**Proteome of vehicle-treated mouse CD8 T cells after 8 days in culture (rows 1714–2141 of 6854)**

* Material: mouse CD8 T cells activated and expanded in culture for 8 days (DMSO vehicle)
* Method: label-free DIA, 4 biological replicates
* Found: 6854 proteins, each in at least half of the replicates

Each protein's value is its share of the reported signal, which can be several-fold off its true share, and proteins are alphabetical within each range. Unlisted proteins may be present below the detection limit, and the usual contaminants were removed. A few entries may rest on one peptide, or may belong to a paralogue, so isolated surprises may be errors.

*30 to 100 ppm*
Iron-sulfur clusters transporter ABCB7, mitochondrial (Abcb7); Acetyl-CoA carboxylase 1 (Acaca); Arf-GAP with coiled-coil, ANK repeat and PH domain-containing protein 1 (Acap1); Adhesion G protein-coupled receptor E5 (Adgre5); ADP-ribosylhydrolase ARH1 (Adprh); ATPase family gene 2 protein homolog A (Afg2a); N(4)-(beta-N-acetylglucosaminyl)-L-asparaginase (Aga); A-kinase anchor protein 13 (Akap13); Delta-aminolevulinic acid dehydratase (Alad); Dolichyl pyrophosphate Glc1Man9GlcNAc2 alpha-1,3-glucosyltransferase (Alg8); Serine/threonine-protein phosphatase 6 regulatory ankyrin repeat subunit B (Ankrd44); AP-1 complex subunit gamma-like 2 (Ap1g2); Amyloid beta A4 precursor protein-binding family B member 1-interacting protein (Apbb1ip); DNA repair nuclease/redox regulator APEX1 (Apex1); Adipocyte plasma membrane-associated protein (Apmap); Arginine and glutamate-rich protein 1 (Arglu1); ADP-ribosylation factor-like protein 6-interacting protein 1 (Arl6ip1); Histone chaperone ASF1B (Asf1b); Tether containing UBX domain for GLUT4 (Aspscr1).
Serine-protein kinase ATM (Atm); Endoplasmic reticulum transmembrane helix translocase (Atp13a1); Sodium/potassium-transporting ATPase subunit beta-1 (Atp1b1); ATP synthase peripheral stalk subunit F6, mitochondrial (Atp5pf); Transcriptional regulator ATRX (Atrx); Methylglutaconyl-CoA hydratase, mitochondrial (Auh); Beta-1,4-galactosyltransferase 1 (B4galt1); BRISC and BRCA1-A complex member 2 (Babam2); Large proline-rich protein BAG6 (Bag6); Bcl-2 homologous antagonist/killer (Bak1); Bromodomain adjacent to zinc finger domain protein 2A (Baz2a); B-cell receptor-associated protein 29 (Bcap29); Branched-chain alpha-ketoacid dehydrogenase kinase (Bckdk); Bcl-2-like protein 1 (Bcl2l1); Bcl-2-like protein 11 (Bcl2l11); BolA-like protein 1 (Bola1); Bromodomain-containing protein 3 (Brd3/Brd4); Bromodomain-containing protein 4 (Brd4); Calcium-binding protein 39 (Cab39/Cab39l).
Calcium/calmodulin-dependent protein kinase type II subunit beta (Camk2b/Camk2d); Calcium/calmodulin-dependent protein kinase type II subunit delta (Camk2d); Calcium/calmodulin-dependent protein kinase type II subunit gamma (Camk2g); Calcium/calmodulin-dependent protein kinase type IV (Camk4/Ripk2); Calpastatin (Cast); E3 ubiquitin-protein ligase CBL (Cbl); Carbonyl reductase [NADPH] 1 (Cbr1); Chromobox protein homolog 1 (Cbx1); Coiled-coil domain-containing protein 124 (Ccdc124); T-cell-specific surface glycoprotein CD28 (Cd28); Parafibromin (Cdc73); Cyclin-dependent kinase 11B (Cdk11b); Cyclin-dependent kinase 2 (Cdk2); CDKN2A-interacting protein (Cdkn2aip); CCAAT/enhancer-binding protein zeta (Cebpz); Ceramide synthase 2 (Cers2); CGG triplet repeat-binding protein 1 (Cggbp1); Chromatin assembly factor 1 subunit A (Chaf1a); Charged multivesicular body protein 1a (Chmp1a).
Charged multivesicular body protein 1B1 (Chmp1b1/Chmp1b2); Charged multivesicular body protein 3 (Chmp3); Cysteine and histidine-rich domain-containing protein 1 (Chordc1); Chloride intracellular channel protein 4 (Clic4); ATP-dependent clpX-like chaperone, mitochondrial (Clpx); Clathrin light chain A (Clta); CCR4-NOT transcription complex subunit 1 (Cnot1); CCR4-NOT transcription complex subunit 3 (Cnot3); Procollagen galactosyltransferase 1 (Colgalt1); Catechol O-methyltransferase (Comt); COP9 signalosome complex subunit 4 (Cops4); Coatomer subunit zeta-1 (Copz1); Cytochrome c oxidase subunit 6A1, mitochondrial (Cox6a1); Oxygen-dependent coproporphyrinogen-III oxidase, mitochondrial (Cpox); Cleavage and polyadenylation specificity factor subunit 2 (Cpsf2); Dihydropyrimidinase-related protein 1 (Crmp1/Dpysl3); Crooked neck-like protein 1 (Crnkl1); Peroxisomal carnitine O-octanoyltransferase (Crot); Casein kinase I isoform alpha (Csnk1a1).
Cystatin-C (Cst3); C-terminal-binding protein 1 (Ctbp1); Cathepsin W (Ctsw); Protein CutA (Cuta); Cytohesin-2 (Cyth2/Cyth1); Cytohesin-4 (Cyth4); Deoxycytidine kinase (Dck); Probable ATP-dependent RNA helicase DDX52 (Ddx52); Differentially expressed in FDCP 6 (Def6); Sphingolipid delta(4)-desaturase DES1 (Degs1); Diacylglycerol kinase alpha (Dgka); Delta(24)-sterol reductase (Dhcr24); Dihydroorotate dehydrogenase (quinone), mitochondrial (Dhodh); Dehydrogenase/reductase SDR family member 7B (Dhrs7b); Dimethyladenosine transferase (Dimt1); Disks large-associated protein 5 (Dlgap5); Dynein axonemal heavy chain 17 (Dnah17); DnaJ homolog subfamily B member 1 (Dnajb1); Dynamin-3 (Dnm3).
DNA (cytosine-5)-methyltransferase 3A (Dnmt3a/Dnmt3b); Aspartyl aminopeptidase (Dnpep); Dedicator of cytokinesis protein 11 (Dock11); Dedicator of cytokinesis protein 8 (Dock8); Docking protein 2 (Dok2); Dolichol-phosphate mannosyltransferase subunit 3 (Dpm3); Protein C-mannosyl-transferase DPY19L1 (Dpy19l1); Endothelial differentiation-related factor 1 (Edf1); Polycomb protein EED (Eed); EH domain-containing protein 3 (Ehd3); EH domain-containing protein 4 (Ehd4); Translation initiation factor eIF2B subunit epsilon (Eif2b5); Eukaryotic translation initiation factor 3 subunit H (Eif3h); Eukaryotic translation initiation factor 3 subunit M (Eif3m); Elongin-B (Elob); Elongin-C (Eloc); ER membrane protein complex subunit 6 (Emc6); Endoplasmic reticulum membrane protein complex subunit 7 (Emc7); Ribosomal RNA small subunit methyltransferase NEP1 (Emg1).
Echinoderm microtubule-associated protein-like 2 (Eml2); Ectonucleoside triphosphate diphosphohydrolase 5 (Entpd5); Band 4.1-like protein 2 (Epb41l2); Ergosterol biosynthetic protein 28 homolog (Erg28); Endoplasmic reticulum-Golgi intermediate compartment protein 1 (Ergic1); Endoplasmic reticulum metallopeptidase 1 (Ermp1); Electron transfer flavoprotein-ubiquinone oxidoreductase, mitochondrial (Etfdh); Persulfide dioxygenase ETHE1, mitochondrial (Ethe1); Exosome complex component 10 (Exosc10); Exosome complex component RRP46 (Exosc5); Exosome complex component MTR3 (Exosc6); Exosome complex component RRP45 (Exosc9); FAS-associated factor 2 (Faf2); Constitutive coactivator of PPAR-gamma-like protein 1 (FAM120A); FH1/FH2 domain-containing protein 1 (Fhod1); Forkhead box protein K1 (Foxk1); Protein furry homolog (Fry); Tissue alpha-L-fucosidase (Fuca1); Frataxin, mitochondrial (Fxn).
FYN-binding protein 1 (Fyb1); Tyrosine-protein kinase Fyn (Fyn); Cyclin-G-associated kinase (Gak); N-acetylgalactosamine-6-sulfatase (Galns); N-acetylgalactosaminyltransferase 7 (Galnt7); Growth hormone-inducible transmembrane protein (Ghitm); ARF GTPase-activating protein GIT1 (Git1/Git2); GDP-mannose 4,6 dehydratase (Gmds); Guanine nucleotide-binding protein-like 3 (Gnl3); Golgi membrane protein 1 (Golm1); Golgi reassembly-stacking protein 2 (Gorasp2); GPI-anchor transamidase component GPAA1 (Gpaa1); GPALPP motifs-containing protein 1 (Gpalpp1); Glycerol-3-phosphate dehydrogenase, mitochondrial (Gpd2); COP9 signalosome complex subunit 1 (Gps1); General transcription factor IIF subunit 1 (Gtf2f1); General transcription factor IIH subunit 2 (Gtf2h2); H-2 class I histocompatibility antigen, D-37 alpha chain (H2-T23/H2-Q7/H2-Q8/…); Holocytochrome c-type synthase (Hccs).
Lymphocyte-specific helicase (Hells); Beta-hexosaminidase subunit alpha (Hexa); 3-hydroxyisobutyryl-CoA hydrolase, mitochondrial (Hibch); Hydroxymethylglutaryl-CoA lyase, mitochondrial (Hmgcl); Histone PARylation factor 1 (Hpf1); Hydroxysteroid dehydrogenase-like protein 2 (Hsdl2); Hsp70-binding protein 1 (Hspbp1); Interferon-activable protein 203 (Ifi203); Immunoglobulin-binding protein 1 (Igbp1); Protein Red (Ik); Zinc finger protein Eos (Ikzf4); Interleukin-2 receptor subunit beta (Il2rb); Interleukin enhancer-binding factor 2 (Ilf2); 2-hydroxyacyl-CoA lyase 2 (Ilvbl); Inosine-5'-monophosphate dehydrogenase 1 (Impdh1); Type II inositol 3,4-bisphosphate 4-phosphatase (Inpp4b); Inositol polyphosphate 5-phosphatase K (Inpp5k); Pre-mRNA-splicing factor ISY1 homolog (Isy1); Inosine triphosphate pyrophosphatase (Itpa).
Isovaleryl-CoA dehydrogenase, mitochondrial (Ivd); Protein IWS1 homolog (Iws1); Voltage-gated potassium channel subunit beta-2 (Kcnab2); Kelch-like ECH-associated protein 1 (Keap1); Kinesin-like protein KIF11 (Kif11); Kinesin-like protein KIF2C (Kif2c); Chromosome-associated kinesin KIF4 (Kif4); Kynurenine--oxoglutarate transaminase 3 (Kyat3); Ragulator complex protein LAMTOR5 (Lamtor5); Linker for activation of T-cells family member 1 (Lat); LIM and senescent cell antigen-like-containing domain protein 1 (Lims1); Lysophospholipid acyltransferase 5 (Lpcat3); Leucine-rich repeat-containing protein 40 (Lrrc40); Volume-regulated anion channel subunit LRRC8A (Lrrc8a); Lymphocyte antigen 6C2 (Ly6c2); Alpha-mannosidase 2 (Man2a1); Microtubule-associated protein 1 light chain 3 beta (Map1lc3b); Mitogen-activated protein kinase kinase kinase kinase 1 (Map4k1); Mitogen-activated protein kinase 3 (Mapk3).
MAP kinase-activated protein kinase 2 (Mapkapk2/Mapkapk3/Prkx); Mini-chromosome maintenance complex-binding protein (Mcmbp); Protein MEMO1 (Memo1); Lactadherin (Mfge8); ER membrane protein complex subunit 5 (Mmgt1); MORC family CW-type zinc finger protein 3 (Morc3); Putative helicase MOV-10 (Mov10); Mitochondrial pyruvate carrier 2 (Mpc2); Double-strand break repair protein MRE11 (Mre11); Methylthioribose-1-phosphate isomerase (Mri1); Large ribosomal subunit protein uL16m (Mrpl16); Large ribosomal subunit protein bL17m (Mrpl17); Large ribosomal subunit protein uL18m (Mrpl18); Large ribosomal subunit protein uL2m (Mrpl2); Large ribosomal subunit protein uL24m (Mrpl24); Large ribosomal subunit protein uL4m (Mrpl4); Large ribosomal subunit protein mL46 (Mrpl46); Large ribosomal subunit protein mL53 (Mrpl53); Large ribosomal subunit protein mL55 (Mrpl55).
Large ribosomal subunit protein mL62 (Mrpl58); Small ribosomal subunit protein uS14m (Mrps14); Small ribosomal subunit protein uS15m (Mrps15); Small ribosomal subunit protein uS2m (Mrps2); Small ribosomal subunit protein mS22 (Mrps22); Small ribosomal subunit protein uS3m (Mrps24); Small ribosomal subunit protein mS27 (Mrps27); Small ribosomal subunit protein bS1m (Mrps28); Large ribosomal subunit protein mL65 (Mrps30); Small ribosomal subunit protein mS35 (Mrps35); Small ribosomal subunit protein uS5m (Mrps5); Small ribosomal subunit protein bS6m (Mrps6); Small ribosomal subunit protein uS7m (Mrps7); Methylsterol monooxygenase 1 (Msmo1); Protein misato homolog 1 (Msto1); Metastasis-associated protein MTA1 (Mta1/Mta3/Mta2); Myosin-14 (Myh14); N-alpha-acetyltransferase 11 (Naa11/Naa10); N-alpha-acetyltransferase 40 (Naa40).
N-alpha-acetyltransferase 50 (Naa50); Nucleosome assembly protein 1-like 4 (Nap1l4); Alpha-soluble NSF attachment protein (Napa); Condensin complex subunit 2 (Ncaph); SH2/SH3 adapter protein Nck1 (Nck1); Nck-associated protein 1-like (Nckap1l); NADH dehydrogenase [ubiquinone] 1 alpha subcomplex subunit 11 (Ndufa11); NADH dehydrogenase [ubiquinone] 1 beta subcomplex subunit 5, mitochondrial (Ndufb5); NADH dehydrogenase [ubiquinone] iron-sulfur protein 6, mitochondrial (Ndufs6); Serine/threonine-protein kinase Nek6 (Nek6/Nek7); Nuclear factor of activated T-cells, cytoplasmic 1 (Nfatc1); Nuclear factor of activated T-cells, cytoplasmic 2 (Nfatc2); Nuclear transcription factor Y subunit gamma (Nfyc); Protein NipSnap homolog 3B (Nipsnap3b); Deaminated glutathione amidase (Nit1); NmrA-like family domain-containing protein 1 (Nmral1); Nucleolar complex protein 4 homolog (Noc4l); Nucleolar protein 11 (Nol11); Nucleolar protein 14 (Nop14).
Nitric oxide synthase-interacting protein (Nosip); Puromycin-sensitive aminopeptidase (Npepps); Nuclear respiratory factor 1 (Nrf1); Non-structural maintenance of chromosomes element 3 homolog (Nsmce3); 7-methylguanosine phosphate-specific 5'-nucleotidase (Nt5c3b); NEDD8 ultimate buster 1 (Nub1); Protein O-GlcNAcase (Oga); UDP-N-acetylglucosamine--peptide N-acetylglucosaminyltransferase 110 kDa subunit (Ogt); Origin recognition complex subunit 1 (Orc1); Oxysterol-binding protein-related protein 5 (Osbpl5); Ubiquitin thioesterase otulin (Otulin); Prolyl 4-hydroxylase subunit alpha-1 (P4ha1); RNA polymerase II-associated factor 1 homolog (Paf1); Gamma-parvin (Parvg); Lymphokine-activated killer T-cell-originated protein kinase (Pbk); Protein polybromo-1 (Pbrm1); Pterin-4-alpha-carbinolamine dehydratase 2 (Pcbd2); Propionyl-CoA carboxylase alpha chain, mitochondrial (Pcca); 28 kDa heat- and acid-stable phosphoprotein (Pdap1).
2',5'-phosphodiesterase 12 (Pde12); [Pyruvate dehydrogenase (acetyl-transferring)] kinase isozyme 1, mitochondrial (Pdk1); Sister chromatid cohesion protein PDS5 homolog B (Pds5b); Proline-, glutamic acid- and leucine-rich protein 1 (Pelp1); Prefoldin subunit 1 (Pfdn1); Phosphoglucomutase-1 (Pgm1); Histone lysine demethylase PHF8 (Phf8/Phf2); Phosphatidylinositol-binding clathrin assembly protein (Picalm); Peptidyl-prolyl cis-trans isomerase NIMA-interacting 1 (Pin1); Phosphatidylinositol transfer protein alpha isoform (Pitpna); Presequence protease, mitochondrial (Pitrm1); 1-phosphatidylinositol 4,5-bisphosphate phosphodiesterase gamma-1 (Plcg1); Perilipin-3 (Plin3); Pleiotropic regulator 1 (Plrg1); Phosphomannomutase 1 (Pmm1/Pmm2); DNA polymerase delta subunit 2 (Pold2); Polymerase delta-interacting protein 3 (Poldip3); DNA-directed RNA polymerase III subunit RPC2 (Polr3b); Suppressor of SWI4 1 homolog (Ppan).
Peptidyl-prolyl cis-trans isomerase F, mitochondrial (Ppif); Protein phosphatase 1 regulatory subunit 12A (Ppp1r12a); Protein phosphatase 1 regulatory subunit 7 (Ppp1r7); Protein phosphatase 3 catalytic subunit alpha (Ppp3ca); Serine/threonine-protein phosphatase 6 catalytic subunit (Ppp6c); Palmitoyl-protein thioesterase 1 (Ppt1); 5'-AMP-activated protein kinase catalytic subunit alpha-1 (Prkaa1); cAMP-dependent protein kinase catalytic subunit beta (Prkacb); Pre-mRNA-splicing factor 38A (Prpf38a); Presenilin-1 (Psen1/Psen2); Proteasome assembly chaperone 2 (Psmg2); Proline-serine-threonine phosphatase-interacting protein 1 (Pstpip1); Peptidyl-tRNA hydrolase 2, mitochondrial (Ptrh2); Pumilio homolog 3 (Pum3); Pseudouridylate synthase 7 homolog (Pus7); Pyrroline-5-carboxylate reductase 3 (Pycr3); Partner of Y14 and mago (Pym1); Ras-related protein Rab-27B (Rab27b/Rab27a); Ras-related protein Ral-A (Rala).
Ras-related protein Rap-1b (Rap1b); Ras-related protein Rap-2b (Rap2b/Rap2a/Rap2c); Ras GTPase-activating protein 3 (Rasa3); RNA-binding protein 15 (Rbm15); Splicing factor 45 (Rbm17); Pre-mRNA-splicing factor RBM22 (Rbm22); RNA-binding protein 7 (Rbm7); RNA 3'-terminal phosphate cyclase-like protein (Rcl1); Retinol dehydrogenase 11 (Rdh11); Radixin (Rdx); Proto-oncogene c-Rel (Rel/Rela); Transcription factor p65 (Rela); Reticulophagy regulator 3 (Retreg3); Replication factor C subunit 1 (Rfc1); Telomere-associated protein RIF1 (Rif1); Antiviral innate immune response receptor RIG-I (Rigi); Ribosomal oxygenase 2 (Riox2); Receptor-interacting serine/threonine-protein kinase 3 (Ripk3); Ribonuclease H2 subunit C (Rnaseh2c).
Aminopeptidase B (Rnpep); Ribonucleoside-diphosphate reductase subunit M2 (Rrm2); RRP15-like protein (Rrp15); Ribosomal RNA-processing protein 7 homolog A (Rrp7a); Protein S100-A10 (S100a10); Serine--tRNA ligase, mitochondrial (Sars2); U4/U6.U5 tri-snRNP-associated protein 1 (Sart1); Ribosome maturation protein SBDS (Sbds); Sec1 family domain-containing protein 1 (Scfd1); Protein SCO1 homolog, mitochondrial (Sco1); Stromal cell-derived factor 2-like protein 1 (Sdf2l1); Succinate dehydrogenase cytochrome b560 subunit, mitochondrial (Sdhc); Signal peptidase complex catalytic subunit SEC11C (Sec11c); Protein SEC13 homolog (Sec13); Nucleoporin SEH1 (Seh1l); Selenoprotein H (Selenoh); Thioredoxin reductase-like selenoprotein T (Selenot); Semaphorin-4D (Sema4d); Small glutamine-rich tetratricopeptide repeat-containing protein alpha (Sgta).
SH2 domain-containing protein 1A (Sh2d1a); Adapter Sh3bgrl (Sh3bgrl); SHC SH2 domain-binding protein 1 (Shcbp1); Paired amphipathic helix protein Sin3a (Sin3a); Signal-induced proliferation-associated protein 1 (Sipa1); Src kinase-associated phosphoprotein 1 (Skap1); Natural resistance-associated macrophage protein 2 (Slc11a2); Mitochondrial dicarboxylate carrier (Slc25a10); Mitochondrial glutamate carrier 1 (Slc25a22); SAFB-like transcription modulator (Sltm); Stromal membrane-associated protein 2 (Smap2); Survival of motor neuron-related-splicing factor 30 (Smndc1); Sphingomyelin phosphodiesterase 4 (Smpd4); Sorting nexin-5 (Snx5); Sorting nexin-9 (Snx9); Signal recognition particle 14 kDa protein (Srp14); Signal recognition particle 9 kDa protein (Srp9); Signal recognition particle receptor subunit beta (Srprb); Serine/arginine-rich splicing factor 4 (Srsf4).
Signal transducer and activator of transcription 5A (Stat5a/Stat5b); Serine/threonine-protein kinase 24 (Stk24/Stk25); STE20/SPS1-related proline-alanine-rich protein kinase (Stk39); Dolichyl-diphosphooligosaccharide--protein glycosyltransferase subunit STT3B (Stt3b); Syntaxin-binding protein 2 (Stxbp2); Sulfite oxidase, mitochondrial (Suox); Surfeit locus protein 1 (Surf1); Surfeit locus protein 6 (Surf6); Histone-lysine N-methyltransferase SUV39H1 (Suv39h1); Symplekin (Sympk); Nesprin-3 (Syne3); Synaptogyrin-2 (Syngr2); Tapasin-related protein (Tapbpl); Threonine--tRNA ligase, mitochondrial (Tars2); TBC1 domain family member 15 (Tbc1d15); Transducin beta-like protein 2 (Tbl2); Tectonin beta-propeller repeat-containing protein 1 (Tecpr1); Telomeric repeat-binding factor 2 (Terf2); Tuftelin-interacting protein 11 (Tfip11).
THUMP domain-containing protein 1 (Thumpd1); tRNA (guanine(6)-N(2))-methyltransferase THUMP3 (Thumpd3); Mitochondrial import inner membrane translocase subunit Tim23 (Timm23); Mitochondrial import inner membrane translocase subunit Tim9 (Timm9); Transmembrane 9 superfamily member 2 (Tm9sf2); Transmembrane 9 superfamily member 4 (Tm9sf4); Translation machinery-associated protein 7 (Tma7); Transmembrane protein 126A (Tmem126a); Transmembrane protein 254 (Tmem254); Transportin-3 (Tnpo3); Tumor protein D54 (Tpd52l2); Tripeptidyl-peptidase 1 (Tpp1); E3 ubiquitin-protein ligase TRIP12 (Trip12); Pachytene checkpoint protein 2 homolog (Trip13); tRNA (guanine(37)-N(1))-methyltransferase (Trmt5); Tetraspanin-31 (Tspan31/Tspan13); Tubulin--tyrosine ligase-like protein 12 (Ttll12); Tubulin beta-6 chain (Tubb6); Tubulin gamma-1 chain (Tubg1).
Uveal autoantigen with coiled-coil domains and ankyrin repeats (Uaca); Ubiquitin-associated domain-containing protein 2 (Ubac2); Ubiquitin-like protein 5 (Ubl5); Ubiquilin-2 (Ubqln2); E3 ubiquitin-protein ligase UBR4 (Ubr4); Ubiquitin carboxyl-terminal hydrolase isozyme L1 (Uchl1); Ubiquitin-fold modifier-conjugating enzyme 1 (Ufc1); Protein unc-119 homolog B (Unc119b/Unc119); Protein unc-13 homolog D (Unc13d); Ubiquitin carboxyl-terminal hydrolase 9X (Usp9x); U3 small nucleolar RNA-associated protein 14 homolog A (Utp14a); Vesicle-associated membrane protein 8 (Vamp8); Vesicle-associated membrane protein-associated protein B (Vapb); Synaptic vesicle membrane protein VAT-1 homolog (Vat1); Prefoldin subunit 3 (Vbp1); Vacuolar ATPase assembly integral membrane protein Vma21 (Vma21); Vacuolar protein-sorting-associated protein 25 (Vps25); Serine/threonine-protein kinase VRK3 (Vrk3); WD repeat-containing protein 5 (Wdr5).
WD repeat-containing protein 75 (Wdr75); WD repeat-containing protein 82 (Wdr82); Pre-mRNA-splicing regulator WTAP (Wtap); Pre-mRNA-splicing factor SYF1 (Xab2); Exportin-5 (Xpo5); Exportin-7 (Xpo7); X-ray repair cross-complementing protein 6 (Xrcc6); Zinc finger CCCH domain-containing protein 11A (Zc3h11a); Zinc finger CCCH domain-containing protein 13 (Zc3h13); Zinc finger protein 512 (Znf512).